**LOC100910056 UHRF1-binding protein 1-like, Rattus norvegicus**

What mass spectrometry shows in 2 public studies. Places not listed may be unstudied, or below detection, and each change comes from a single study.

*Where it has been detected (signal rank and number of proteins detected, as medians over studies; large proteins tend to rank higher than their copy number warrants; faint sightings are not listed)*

• spermatids	#1700 of 4200 (1 study)
• spermatocytes	#1900 of 4300 (1 study)
• cardiomyocytes	#3000 of 5500 (1 study)